== Protein ctg-1 (ctg-1) in Caenorhabditis elegans [O17907] ==

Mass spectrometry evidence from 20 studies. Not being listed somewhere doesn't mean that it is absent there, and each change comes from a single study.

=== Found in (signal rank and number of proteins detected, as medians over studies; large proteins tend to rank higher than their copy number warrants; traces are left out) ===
dauer larva | #1200 of 3100 (1 study)
larva | #1400 of 3300 (1 study)
gravid adult | #1500 of 3400 (1 study)
whole animal | #1900 of 4700 (4 studies, 1200 to 2200)
whole organism | #2100 of 4500 (5 studies, 1500 to 3500)
young adult | #2300 of 5200 (2 studies, 2100 to 2500)
whole body | #2500 of 5100 (7 studies, 1200 to 4200)
L4 larva | #2900 of 6000 (1 study)

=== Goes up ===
daf-2(e1370) vs wild type, both at day 15 of adulthood — whole adult C. elegans worms — 1.8x (n=4)
vhl-1(ok161) mutant vs wild type — young adult Caenorhabditis elegans worms — 1.6x (n=3)